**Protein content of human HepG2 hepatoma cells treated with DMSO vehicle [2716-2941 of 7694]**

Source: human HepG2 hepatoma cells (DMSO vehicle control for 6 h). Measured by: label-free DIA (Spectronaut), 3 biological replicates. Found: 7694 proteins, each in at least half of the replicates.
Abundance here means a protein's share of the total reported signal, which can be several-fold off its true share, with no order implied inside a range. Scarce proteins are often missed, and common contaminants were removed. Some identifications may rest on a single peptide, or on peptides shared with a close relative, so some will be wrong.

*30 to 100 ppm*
gene	accession
AAR2	Q9Y312
ABHD12	Q8N2K0
ABRAXAS2	Q15018
ACOX2	Q99424
ACP2	P11117
ACTA1	P68133
ADPGK	Q9BRR6
ANKHD1	Q8IWZ3
AP3B2	Q13367
APLP2	Q06481
APPL1	Q9UKG1
ARFGAP3	Q9NP61
ARHGEF7	Q14155
ARID1A	O14497
ARMCX3	Q9UH62
ARRB1	P49407
ATG4B	Q9Y4P1
ATP5IF1	Q9UII2
BUD31	P41223
C11orf68	Q9H3H3
C19orf53	Q9UNZ5
CBFB	Q13951
CDK9	P50750
CDKAL1	Q5VV42
CDKN2AIP	Q9NXV6
CDS2	O95674
CFI	P05156
CHD1L	Q86WJ1
CHMP1B	Q7LBR1
CLNS1A	P54105
CLPP	Q16740
CMAS	Q8NFW8
CMC2	Q9NRP2
CNIH4	Q9P003
COIL	P38432
COX5A	P20674
COX7B	P24311
CPD	O75976
CSNK1A1	P48729
CSTF2	P33240
CUL4A	Q13619
CUSTOS	Q96C57
CYFIP2	Q96F07
CYP20A1	Q6UW02
DAPK1	P53355
DCTD	P32321
DCTPP1	Q9H773
DCUN1D5	Q9BTE7
DHRS11	Q6UWP2
DHRS7	Q9Y394
DHRS7B	Q6IAN0
DHX8	Q14562
DIP2A	Q14689
DNMT3A	Q9Y6K1
DNTTIP2	Q5QJE6
DOCK7	Q96N67
DPM3	Q9P2X0
DRAP1	Q14919
DSG2	Q14126
EEF2K	O00418
EIF1AY	O14602
EMC4	Q5J8M3
EPB41	P11171
EPHB4	P54760
EXOSC1	Q9Y3B2
FAM50A	Q14320
FCGRT	P55899
FCHO2	Q0JRZ9
FIS1	Q9Y3D6
FKBP11	Q9NYL4
FLOT1	O75955
FN3KRP	Q9HA64
FOXK2	Q01167
GALNT4	Q8N4A0
GALT	P07902
GGA2	Q9UJY4
GIPC2	Q8TF65
GLYCTK	Q8IVS8
GOLGA3	Q08378
GOSR2	O14653
GPAA1	O43292
GRN	P28799
GSDMD	P57764
GSDME	O60443
GSK3B	P49841
GTF2B	Q00403
GTF3C1	Q12789
GTF3C3	Q9Y5Q9
GTF3C5	Q9Y5Q8
GTPBP10	A4D1E9
GUK1	Q16774
GYG1	P46976
H2BC12L	P57053
HBS1L	Q9Y450
HDHD3	Q9BSH5
HEATR3	Q7Z4Q2
HIF1AN	Q9NWT6
HINT2	Q9BX68
HMOX2	P30519
HSD17B8	Q92506
HSPA13	P48723
HTATSF1	O43719
IGF2	P01344
IMPA2	O14732
ITPKA	P23677
KDM1A	O60341
KIF2A	O00139
KIFBP	Q96EK5
LLGL1	Q15334
LPCAT3	Q6P1A2
LRP1	Q07954
LRRFIP1	Q32MZ4
LSM2	Q9Y333
LSM3	P62310
LTV1	Q96GA3
LYRM2	Q9NU23
MARCHF5	Q9NX47
MARS2	Q96GW9
METAP2	P50579
METTL3	Q86U44
MFAP1	P55081
MIPEP	Q99797
MRPL10	Q7Z7H8
MRPS24	Q96EL2
MRPS30	Q9NP92
MRRF	Q96E11
MRTFB	Q9ULH7
MTOR	P42345
MTSS2	Q765P7
MTX1	Q13505
MTX2	O75431
MYH14	Q7Z406
MYL6	P60660
MYO18A	Q92614
NAA10	P41227
NDUFA7	O95182
NDUFB11	Q9NX14
NECAP2	Q9NVZ3
NEK9	Q8TD19
NELFCD	Q8IXH7
NEMF	O60524
NHLRC2	Q8NBF2
NID1	P14543
NOL10	Q9BSC4
NOM1	Q5C9Z4
NOP10	Q9NPE3
NOP53	Q9NZM5
NPTN	Q9Y639
NQO2	P16083
NSL1	Q96IY1
NUMB	P49757
NUP155	O75694
NXN	Q6DKJ4
PAIP1	Q9H074
PAK1IP1	Q9NWT1
PAWR	Q96IZ0
PCLAF	Q15004
PEX14	O75381
PHACTR3	Q96KR7
PHF3	Q92576
PHKB	Q93100
PICALM	Q13492
PIR	O00625
POGLUT1	Q8NBL1
POLRMT	O00411
PPHLN1	Q8NEY8
PPM1F	P49593
PPP4R1	Q8TF05
PPP4R3A	Q6IN85
PRKAG1	P54619
PRNP	P04156
PRORP	O15091
PRPF38A	Q8NAV1
PWP1	Q13610
RAB13	P51153
RAMAC	Q9BTL3
RAP1GDS1	P52306
RELA	Q04206
RFC3	P40938
RHOT1	Q8IXI2
RNF31	Q96EP0
RPAP3	Q9H6T3
RPIA	P49247
RRP36	Q96EU6
RSL24D1	Q9UHA3
RTKN	Q9BST9
SCO2	O43819
SCYL2	Q6P3W7
SEC11C	Q9BY50
SERPINA6	P08185
SLC27A2	O14975
SMAP2	Q8WU79
SNF8	Q96H20
SNX12	Q9UMY4
SNX9	Q9Y5X1
SORBS3	O60504
SRPK2	P78362
STK24	Q9Y6E0
STRBP	Q96SI9
STXBP2	Q15833
SULT1A2	P50226
TAF15	Q92804
TEFM	Q96QE5
THOC5	Q13769
THOC6	Q86W42
TMEM167A	Q8TBQ9
TMEM177	Q53S58
TMSB10	P63313
TNKS1BP1	Q9C0C2
TNPO2	O14787
TRAPPC3	O43617
TRUB2	O95900
TXNDC9	O14530
UBA5	Q9GZZ9
UBE2E3/UBE2E2	Q969T4
UGT2A3	Q6UWM9
USP8	P40818
UTP3	Q9NQZ2
UTS2	O95399
VKORC1L1	Q8N0U8
WASH3P/WASH2P	C4AMC7
WDR48	Q8TAF3
WDR74	Q6RFH5
YTHDC2	Q9H6S0
ZC3HAV1L	Q96H79
ZNF622	Q969S3